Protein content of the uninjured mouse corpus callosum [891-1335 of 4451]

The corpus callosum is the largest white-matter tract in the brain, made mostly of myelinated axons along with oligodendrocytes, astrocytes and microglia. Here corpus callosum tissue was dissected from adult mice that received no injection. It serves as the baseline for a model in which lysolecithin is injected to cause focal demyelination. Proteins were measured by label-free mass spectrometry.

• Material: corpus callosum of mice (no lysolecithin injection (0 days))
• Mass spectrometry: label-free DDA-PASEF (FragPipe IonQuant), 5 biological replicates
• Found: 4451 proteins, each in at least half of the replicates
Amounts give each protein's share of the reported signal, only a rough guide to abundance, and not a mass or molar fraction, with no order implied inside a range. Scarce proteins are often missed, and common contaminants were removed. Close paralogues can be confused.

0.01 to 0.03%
• Abhd12, Lysophosphatidylserine lipase ABHD12
• Abr, Active breakpoint cluster region-related protein
• Abracl, Costars family protein ABRACL
• Acaa1a, 3-ketoacyl-CoA thiolase A, peroxisomal
• Acaa2, 3-ketoacyl-CoA thiolase, mitochondrial
• Acadm, Medium-chain specific acyl-CoA dehydrogenase, mitochondrial
• Acp1, Low molecular weight phosphotyrosine protein phosphatase
• Acsbg1, Long-chain-fatty-acid--CoA ligase ACSBG1
• Acsf2, Medium-chain acyl-CoA ligase ACSF2, mitochondrial
• Acsl6, Long-chain-fatty-acid--CoA ligase 6
• Actn1, Alpha-actinin-1
• Actr10, Actin-related protein 10
• Actr3b, Actin-related protein 3B
• Acyp2, Acylphosphatase-2
• Agap3, Arf-GAP with GTPase, ANK repeat and PH domain-containing protein 3
• Agk, Acylglycerol kinase, mitochondrial
• Agpat1, 1-acyl-sn-glycerol-3-phosphate acyltransferase alpha
• Agpat4, 1-acyl-sn-glycerol-3-phosphate acyltransferase delta
• Ak4, Adenylate kinase 4, mitochondrial
• Akr7a2, Aflatoxin B1 aldehyde reductase member 2
• Akt1, RAC-alpha serine/threonine-protein kinase
• Alcam, CD166 antigen
• Aldh18a1, Delta-1-pyrroline-5-carboxylate synthase
• Aldh1l1, Cytosolic 10-formyltetrahydrofolate dehydrogenase
• Ank3, Ankyrin-3
• Anln, Anillin
• Anxa7, Annexin A7
• Ap3d1, AP-3 complex subunit delta-1
• Apoo, MICOS complex subunit Mic26
• Appl1, DCC-interacting protein 13-alpha
• Arf4, ADP-ribosylation factor 4
• Arf6, ADP-ribosylation factor 6
• Arhgap44, Rho GTPase-activating protein 44
• Arhgap5, Rho GTPase-activating protein 5
• Arl3, ADP-ribosylation factor-like protein 3
• Arl6ip1, ADP-ribosylation factor-like protein 6-interacting protein 1
• Armc1, Armadillo repeat-containing protein 1
• Ass1, Argininosuccinate synthase
• Atcay, Caytaxin
• Atic, Bifunctional purine biosynthesis protein ATIC
• Atox1, Copper transport protein ATOX1
• Atp5f1e, ATP synthase F(1) complex subunit epsilon, mitochondrial
• Atp6ap1, V-type proton ATPase subunit S1
• Auh, Methylglutaconyl-CoA hydratase, mitochondrial
• Bag6, Large proline-rich protein BAG6
• Bcap31, B-cell receptor-associated protein 31
• Bphl, Serine hydrolase BPHL
• Brk1, Protein BRICK1
• Brsk2, Serine/threonine-protein kinase BRSK2
• Bsn, Protein bassoon
• Cab39, Calcium-binding protein 39
• Cacna2d1, Voltage-dependent calcium channel subunit alpha-2/delta-1
• Cacybp, Calcyclin-binding protein
• Calb2, Calretinin
• Camk1d, Calcium/calmodulin-dependent protein kinase type 1D
• Camk4, Calcium/calmodulin-dependent protein kinase type IV
• Capn2, Calpain-2 catalytic subunit
• Caprin1, Caprin-1
• Carhsp1, Calcium-regulated heat stable protein 1
• Cdc42se2, CDC42 small effector protein 2
• Cdip1, Cell death-inducing p53-target protein 1
• Cdv3, Protein CDV3
• Chchd3, MICOS complex subunit Mic19
• Chchd6, MICOS complex subunit Mic25
• Chmp4b, Charged multivesicular body protein 4b
• Chmp5, Charged multivesicular body protein 5
• Ckap5, Cytoskeleton-associated protein 5
• Clip2, CAP-Gly domain-containing linker protein 2
• Clu, Clusterin
• Cnpy2, Protein canopy homolog 2
• Cops3, COP9 signalosome complex subunit 3
• Cops5, COP9 signalosome complex subunit 5
• Coq7, NADPH-dependent 3-demethoxyubiquinone 3-hydroxylase, mitochondrial
• Coro2a, Coronin-2A
• Cpe, Carboxypeptidase E
• Crk, Adapter molecule crk
• Crtc1, CREB-regulated transcription coactivator 1
• Cse1l, Exportin-2
• Cspg5, Chondroitin sulfate proteoglycan 5
• Cstb, Cystatin-B
• Cul2, Cullin-2
• Cul3, Cullin-3
• Cyb5a, Cytochrome b5
• Cyb5r3, NADH-cytochrome b5 reductase 3
• Dars1, Aspartate--tRNA ligase, cytoplasmic
• Dazap1, DAZ-associated protein 1
• Dbn1, Drebrin
• Ddb1, DNA damage-binding protein 1
• Ddx39b, Spliceosome RNA helicase Ddx39b
• Dhcr7, 7-dehydrocholesterol reductase
• Dhrs1, Dehydrogenase/reductase SDR family member 1
• Dip2b, Disco-interacting protein 2 homolog B
• Dmtn, Dematin
• Dnaja1, DnaJ homolog subfamily A member 1
• Dnajb11, DnaJ homolog subfamily B member 11
• Dnpep, Aspartyl aminopeptidase
• Dpp10, Inactive dipeptidyl peptidase 10
• Dtd1, D-aminoacyl-tRNA deacylase 1
• Dync2h1, Cytoplasmic dynein 2 heavy chain 1
• Eef1d, Elongation factor 1-delta
• Eif2s1, Eukaryotic translation initiation factor 2 subunit 1
• Eif4a2, Eukaryotic initiation factor 4A-II
• Eif4e, Eukaryotic translation initiation factor 4E
• Elob, Elongin-B
• Eml1, Echinoderm microtubule-associated protein-like 1
• Epha4, Ephrin type-A receptor 4
• Epn2, Epsin-2
• Eps15, Epidermal growth factor receptor substrate 15
• Eps15l1, Epidermal growth factor receptor substrate 15-like 1
• Erh, Enhancer of rudimentary homolog
• Ewsr1, RNA-binding protein EWS
• Exoc4, Exocyst complex component 4
• FAM120A, Constitutive coactivator of PPAR-gamma-like protein 1
• Fbxl16, F-box/LRR-repeat protein 16
• Fbxo2, F-box only protein 2
• Fdps, Farnesyl pyrophosphate synthase
• Fech, Ferrochelatase, mitochondrial
• Fkbp3, Peptidyl-prolyl cis-trans isomerase FKBP3
• Fkbp8, Peptidyl-prolyl cis-trans isomerase FKBP8
• Fry, Protein furry homolog
• Fsd1, Fibronectin type III and SPRY domain-containing protein 1
• Fth1, Ferritin heavy chain
• Fxyd1, Phospholemman
• Gad1, Glutamate decarboxylase 1
• Gamt, Guanidinoacetate N-methyltransferase
• Ganab, Neutral alpha-glucosidase AB
• Gars1, Glycine--tRNA ligase
• Gatad2b, Transcriptional repressor p66-beta
• Get3, ATPase GET3
• Gfap, Glial fibrillary acidic protein
• Glrx, Glutaredoxin-1
• Glrx3, Glutaredoxin-3
• Glrx5, Glutaredoxin-related protein 5, mitochondrial
• Gmfb, Glia maturation factor beta
• Gmps, GMP synthase [glutamine-hydrolyzing]
• Gna11, Guanine nucleotide-binding protein subunit alpha-11
• Gng4, Guanine nucleotide-binding protein G(I)/G(S)/G(O) subunit gamma-4
• Gns, N-acetylglucosamine-6-sulfatase
• Gorasp2, Golgi reassembly-stacking protein 2
• Gphn, Gephyrin
• Gpr158, Metabotropic glycine receptor
• Gpr37l1, G-protein coupled receptor 37-like 1
• Gps1, COP9 signalosome complex subunit 1
• Gpx4, Phospholipid hydroperoxide glutathione peroxidase GPX4
• Grb2, Growth factor receptor-bound protein 2
• Gria2, Glutamate receptor 2
• Gsk3b, Glycogen synthase kinase-3 beta
• Gsn, Gelsolin
• Gspt1, Eukaryotic peptide chain release factor GTP-binding subunit ERF3A
• Gsta4, Glutathione S-transferase A4
• Gstm7, Glutathione S-transferase Mu 7
• Gsto1, Glutathione S-transferase omega-1
• H2ax, Histone H2AX
• Hadh, Hydroxyacyl-coenzyme A dehydrogenase, mitochondrial
• Hcn1, Potassium/sodium hyperpolarization-activated cyclic nucleotide-gated channel 1
• Hdgfl3, Hepatoma-derived growth factor-related protein 3
• Hebp1, Heme-binding protein 1
• Higd1a, HIG1 domain family member 1A, mitochondrial
• Hmox2, Heme oxygenase 2
• Hnrnpa1, Heterogeneous nuclear ribonucleoprotein A1
• Hnrnpab, Heterogeneous nuclear ribonucleoprotein A/B
• Hnrnpll, Heterogeneous nuclear ribonucleoprotein L-like
• Hnrnpu, Heterogeneous nuclear ribonucleoprotein U
• Hpcal1, Hippocalcin-like protein 1
• Hsd17b12, Very-long-chain 3-oxoacyl-CoA reductase
• Hsd17b4, Peroxisomal multifunctional enzyme type 2
• Hsd17b8, (3R)-3-hydroxyacyl-CoA dehydrogenase
• Hspa1a, Heat shock 70 kDa protein 1A
• Hspa2, Heat shock-related 70 kDa protein 2
• Htt, Huntingtin
• Hyou1, Hypoxia up-regulated protein 1
• Icam5, Intercellular adhesion molecule 5
• Ilf3, Interleukin enhancer-binding factor 3
• Ilk, Scaffold protein ILK
• Impact, Protein IMPACT
• Inf2, Inverted formin-2
• Ipo5, Importin-5
• Ipo9, Importin-9
• Iqsec1, IQ motif and SEC7 domain-containing protein 1
• Isyna1, Inositol-3-phosphate synthase 1
• Itpr1, Inositol 1,4,5-trisphosphate-gated calcium channel ITPR1
• Jpt1, Jupiter microtubule associated homolog 1
• Kazn, Kazrin
• Khdrbs1, KH domain-containing, RNA-binding, signal transduction-associated protein 1
• Khsrp, Far upstream element-binding protein 2
• Kif2a, Kinesin-like protein KIF2A
• Klc1, Kinesin light chain 1
• Kras, GTPase KRas
• Ktn1, Kinectin
• Lamp1, Lysosome-associated membrane glycoprotein 1
• Lancl1, Glutathione S-transferase LANCL1
• Lgi3, Leucine-rich repeat LGI family member 3
• Lsamp, Limbic system-associated membrane protein
• Lsm2, U6 snRNA-associated Sm-like protein LSm2
• Lta4h, Leukotriene A-4 hydrolase
• Lypla2, Acyl-protein thioesterase 2
• Maoa, Amine oxidase [flavin-containing] A
• Maob, Amine oxidase [flavin-containing] B
• Mapk3, Mitogen-activated protein kinase 3
• Marcksl1, MARCKS-related protein
• Mcts1, Malignant T-cell-amplified sequence 1
• Mfn2, Mitofusin-2
• Mib1, E3 ubiquitin-protein ligase MIB1
• Mobp, Myelin-associated oligodendrocyte basic protein
• Mpi, Mannose-6-phosphate isomerase
• Mpp2, MAGUK p55 subfamily member 2
• Mpp3, MAGUK p55 subfamily member 3
• Mrtfb, Myocardin-related transcription factor B
• mt-Nd2, NADH-ubiquinone oxidoreductase chain 2
• Mt2, Metallothionein-2
• Mtarc2, Mitochondrial amidoxime reducing component 2
• Mthfd1, C-1-tetrahydrofolate synthase, cytoplasmic
• Mthfd1l, Monofunctional C1-tetrahydrofolate synthase, mitochondrial
• Mtmr1, Phosphatidylinositol-3-phosphate phosphatase MTMR1
• Mtnd1, NADH-ubiquinone oxidoreductase chain 1
• Mtnd5, NADH-ubiquinone oxidoreductase chain 5
• Mtrex, Exosome RNA helicase MTR4
• Myl12b, Myosin regulatory light chain 12B
• Naa15, N-alpha-acetyltransferase 15, NatA auxiliary subunit
• Naca, Nascent polypeptide-associated complex subunit alpha, muscle-specific form
• Nae1, NEDD8-activating enzyme E1 regulatory subunit
• Naxd, ATP-dependent (S)-NAD(P)H-hydrate dehydratase
• Nbea, Neurobeachin
• Ncam2, Neural cell adhesion molecule 2
• Nceh1, Neutral cholesterol ester hydrolase 1
• Ncl, Nucleolin
• Ndrg4, Protein NDRG4
• Ndufb1, NADH dehydrogenase [ubiquinone] 1 beta subcomplex subunit 1
• Ndufs6, NADH dehydrogenase [ubiquinone] iron-sulfur protein 6, mitochondrial
• Nebl, LIM zinc-binding domain-containing Nebulette
• Nherf1, Na(+)/H(+) exchange regulatory cofactor NHE-RF1
• Nif3l1, NIF3-like protein 1
• Nmral1, NmrA-like family domain-containing protein 1
• Nol3, Nucleolar protein 3
• Nono, Non-POU domain-containing octamer-binding protein
• Nrxn1, Neurexin-1
• Nt5c, 5'(3')-deoxyribonucleotidase, cytosolic type
• Ntaq1, Protein N-terminal glutamine amidohydrolase
• Ntrk2, BDNF/NT-3 growth factors receptor
• Nucks1, Nuclear ubiquitous casein and cyclin-dependent kinase substrate 1
• Nudc, Nuclear migration protein nudC
• Ociad1, OCIA domain-containing protein 1
• Ociad2, OCIA domain-containing protein 2
• Ogt, UDP-N-acetylglucosamine--peptide N-acetylglucosaminyltransferase 110 kDa subunit
• Osbp, Oxysterol-binding protein 1
• Oxsm, 3-oxoacyl-[acyl-carrier-protein] synthase, mitochondrial
• Pabpc1, Polyadenylate-binding protein 1
• Pak3, Serine/threonine-protein kinase PAK 3
• Pank4, 4'-phosphopantetheine phosphatase
• Pc, Pyruvate carboxylase, mitochondrial
• Pcbp2, Poly(rC)-binding protein 2
• Pcca, Propionyl-CoA carboxylase alpha chain, mitochondrial
• Pcnp, PEST proteolytic signal-containing nuclear protein
• Pcp4l1, Purkinje cell protein 4-like protein 1
• Pcyox1, Prenylcysteine oxidase 1
• Pdap1, 28 kDa heat- and acid-stable phosphoprotein
• Pdcd5, Programmed cell death protein 5
• Pdcd6, Programmed cell death protein 6
• Pdcd6ip, Programmed cell death 6-interacting protein
• Pde1b, Dual specificity calcium/calmodulin-dependent 3',5'-cyclic nucleotide phosphodiesterase 1B
• Pde2a, cGMP-dependent 3',5'-cyclic phosphodiesterase
• Pdia4, Protein disulfide-isomerase A4
• Pdia6, Protein disulfide-isomerase A6
• Pdk2, [Pyruvate dehydrogenase (acetyl-transferring)] kinase isozyme 2, mitochondrial
• Pdlim1, PDZ and LIM domain protein 1
• Pgbd5, PiggyBac transposable element-derived protein 5
• Pgd, 6-phosphogluconate dehydrogenase, decarboxylating
• Pgrmc2, Membrane-associated progesterone receptor component 2
• Phactr1, Phosphatase and actin regulator 1
• Picalm, Phosphatidylinositol-binding clathrin assembly protein
• Pik3r4, Phosphoinositide 3-kinase regulatory subunit 4
• Pip4k2c, Phosphatidylinositol 5-phosphate 4-kinase type-2 gamma
• Pitpnc1, Cytoplasmic phosphatidylinositol transfer protein 1
• Plaa, Phospholipase A-2-activating protein
• Plcl1, Inactive phospholipase C-like protein 1
• Plcl2, Inactive phospholipase C-like protein 2
• Plin3, Perilipin-3
• Plpbp, Pyridoxal phosphate homeostasis protein
• Plpp3, Phospholipid phosphatase 3
• Pls3, Plastin-3
• Plxna1, Plexin-A1
• Ppfia2, Liprin-alpha-2
• Ppib, Peptidyl-prolyl cis-trans isomerase B
• Ppid, Peptidyl-prolyl cis-trans isomerase D
• Ppm1h, Protein phosphatase 1H
• Ppp1cc, Serine/threonine-protein phosphatase PP1-gamma catalytic subunit
• Ppp1r1a, Protein phosphatase 1 regulatory subunit 1A
• Ppp1r21, Protein phosphatase 1 regulatory subunit 21
• Ppp2r5e, Serine/threonine-protein phosphatase 2A 56 kDa regulatory subunit epsilon isoform
• Praf2, PRA1 family protein 2
• Prep, Prolyl endopeptidase
• Prkar1a, cAMP-dependent protein kinase type I-alpha regulatory subunit
• Prkce, Protein kinase C epsilon type
• Prkcsh, Glucosidase 2 subunit beta
• Prnp, Major prion protein
• Prps2, Ribose-phosphate pyrophosphokinase 2
• Prpsap2, Phosphoribosyl pyrophosphate synthase-associated protein 2
• Prxl2b, Prostamide/prostaglandin F synthase
• Psd3, PH and SEC7 domain-containing protein 3
• Psip1, PC4 and SFRS1-interacting protein
• Psma2, Proteasome subunit alpha type-2
• Psma3, Proteasome subunit alpha type-3
• Psma4, Proteasome subunit alpha type-4
• Psmb1, Proteasome subunit beta type-1
• Psmb6, Proteasome subunit beta type-6
• Psmb7, Proteasome subunit beta type-7
• Psmc3, 26S proteasome regulatory subunit 6A
• Psmc4, 26S proteasome regulatory subunit 6B
• Psmc5, 26S proteasome regulatory subunit 8
• Psmd1, 26S proteasome non-ATPase regulatory subunit 1
• Psmd11, 26S proteasome non-ATPase regulatory subunit 11
• Psmd12, 26S proteasome non-ATPase regulatory subunit 12
• Psmd13, 26S proteasome non-ATPase regulatory subunit 13
• Psmd3, 26S proteasome non-ATPase regulatory subunit 3
• Psmd4, 26S proteasome non-ATPase regulatory subunit 4
• Psmd5, 26S proteasome non-ATPase regulatory subunit 5
• Ptbp2, Polypyrimidine tract-binding protein 2
• Ptgds, Prostaglandin-H2 D-isomerase
• Ptgr2, Prostaglandin reductase 2
• Ptk2b, Protein-tyrosine kinase 2-beta
• Purb, Transcriptional regulator protein Pur-beta
• Pus7, Pseudouridylate synthase 7 homolog
• Qki, KH domain-containing RNA-binding protein QKI
• Rab18, Ras-related protein Rab-18
• Rab21, Ras-related protein Rab-21
• Rab31, Ras-related protein Rab-31
• Rab33a, Ras-related protein Rab-33A
• Rab35, Ras-related protein Rab-35
• Rab3b, Ras-related protein Rab-3B
• Rab3gap1, Rab3 GTPase-activating protein catalytic subunit
• Rab3gap2, Rab3 GTPase-activating protein non-catalytic subunit
• Ranbp1, Ran-specific GTPase-activating protein
• Rars1, Arginine--tRNA ligase, cytoplasmic
• Rbbp9, Serine hydrolase RBBP9
• Rbm12, RNA-binding protein 12
• Rbm14, RNA-binding protein 14
• Reep2, Receptor expression-enhancing protein 2
• Rftn2, Raftlin-2
• Rgs6, Regulator of G-protein signaling 6
• Rgs7, Regulator of G-protein signaling 7
• Rnf214, RING finger protein 214
• Rnh1, Ribonuclease inhibitor
• Rnmt, mRNA cap guanine-N(7) methyltransferase
• Rnpep, Aminopeptidase B
• Rpl5, Large ribosomal subunit protein uL18
• Rplp0, Large ribosomal subunit protein uL10
• Rpn1, Dolichyl-diphosphooligosaccharide--protein glycosyltransferase subunit 1
• Rpn2, Dolichyl-diphosphooligosaccharide--protein glycosyltransferase subunit 2
• Rps10, Small ribosomal subunit protein eS10
• Rps16, Small ribosomal subunit protein uS9
• Rps18, Small ribosomal subunit protein uS13
• Rps20, Small ribosomal subunit protein uS10
• Rps21, Small ribosomal subunit protein eS21
• Rps27, Small ribosomal subunit protein eS27
• Rps28, Small ribosomal subunit protein eS28
• Rps3, Small ribosomal subunit protein uS3
• Rtcb, RNA-splicing ligase RtcB homolog
• Rundc3a, RUN domain-containing protein 3A
• Ryr2, Ryanodine receptor 2
• S100a13, Protein S100-A13
• Samm50, Sorting and assembly machinery component 50 homolog
• Sar1a, Small COPII coat GTPase SAR1A
• Scamp1, Secretory carrier-associated membrane protein 1
• Sccpdh, Saccharopine dehydrogenase-like oxidoreductase
• Scn2a, Sodium channel protein type 2 subunit alpha
• Sec13, Protein SEC13 homolog
• Sec31a, Protein transport protein Sec31A
• Septin9, Septin-9
• Serpinb6, Serpin B6
• Sf1, Splicing factor 1
• Sf3b1, Splicing factor 3B subunit 1
• Sfxn1, Sideroflexin-1
• Sgip1, SH3-containing GRB2-like protein 3-interacting protein 1
• Sgta, Small glutamine-rich tetratricopeptide repeat-containing protein alpha
• Sh3gl1, Endophilin-A2
• Slc12a2, Solute carrier family 12 member 2
• Slc2a1, Solute carrier family 2, facilitated glucose transporter member 1
• Slc30a3, Probable proton-coupled zinc antiporter SLC30A3
• Slc32a1, Vesicular inhibitory amino acid transporter
• Slc4a10, Sodium-driven chloride bicarbonate exchanger
• Slc4a3, Anion exchange protein 3
• Slc6a17, Sodium-dependent neutral amino acid transporter SLC6A17
• Slc7a5, Large neutral amino acids transporter small subunit 1
• Slc8a1, Sodium/calcium exchanger 1
• Smap1, Stromal membrane-associated protein 1
• Snap47, Synaptosomal-associated protein 47
• Snd1, Staphylococcal nuclease domain-containing protein 1
• Snta1, Alpha-1-syntrophin
• Snx6, Sorting nexin-6
• Sos1, Son of sevenless homolog 1
• Srcin1, SRC kinase signaling inhibitor 1
• Srp54, Signal recognition particle subunit SRP54
• Ssbp1, Single-stranded DNA-binding protein, mitochondrial
• Stam, Signal transducing adapter molecule 1
• Stk10, Serine/threonine-protein kinase 10
• Stk24, Serine/threonine-protein kinase 24
• Stk39, STE20/SPS1-related proline-alanine-rich protein kinase
• Strn3, Striatin-3
• Stx12, Syntaxin-12
• Stx16, Syntaxin-16
• Sugt1, Protein SGT1 homolog
• Sult4a1, Sulfotransferase 4A1
• Syncrip, Heterogeneous nuclear ribonucleoprotein Q
• Tardbp, TAR DNA-binding protein 43
• Tbcb, Tubulin-folding cofactor B
• Tceal5, Transcription elongation factor A protein-like 5
• Tecr, Very-long-chain enoyl-CoA reductase
• Thop1, Thimet oligopeptidase
• Timm13, Mitochondrial import inner membrane translocase subunit Tim13
• Timm50, Mitochondrial import inner membrane translocase subunit TIM50
• Timm9, Mitochondrial import inner membrane translocase subunit Tim9
• Tln1, Talin-1
• Tln2, Talin-2
• Tmed2, Transmembrane emp24 domain-containing protein 2
• Tmem30a, Cell cycle control protein 50A
• Tmx2, Thioredoxin-related transmembrane protein 2
• Tomm22, Mitochondrial import receptor subunit TOM22 homolog
• Tomm40, Mitochondrial import receptor subunit TOM40 homolog
• Tpd52, Tumor protein D52
• Trim3, Tripartite motif-containing protein 3
• Tsc22d1, TSC22 domain family protein 1
• Tsn, Translin
• Ttyh1, Protein tweety homolog 1
• Twf1, Twinfilin-1
• Twf2, Twinfilin-2
• Txn2, Thioredoxin, mitochondrial
• Txndc17, Thioredoxin domain-containing protein 17
• Txnl1, Thioredoxin-like protein 1
• Uba5, Ubiquitin-like modifier-activating enzyme 5
• Ube2m, NEDD8-conjugating enzyme Ubc12
• Ube2o, (E3-independent) E2 ubiquitin-conjugating enzyme UBE2O
• Ube3a, Ubiquitin-protein ligase E3A
• Uchl3, Ubiquitin carboxyl-terminal hydrolase isozyme L3
• Uqcr11, Cytochrome b-c1 complex subunit 10
• Uso1, General vesicular transport factor p115
• Vbp1, Prefoldin subunit 3
• Vps26b, Vacuolar protein sorting-associated protein 26B
• Vps51, Vacuolar protein sorting-associated protein 51 homolog
• Vwa5a, von Willebrand factor A domain-containing protein 5A
• Vwa8, von Willebrand factor A domain-containing protein 8
• Wdr7, WD repeat-containing protein 7
• Wipf3, WAS/WASL-interacting protein family member 3
• Wnk2, Serine/threonine-protein kinase WNK2
• Xpo7, Exportin-7
• Zmat2, Zinc finger matrin-type protein 2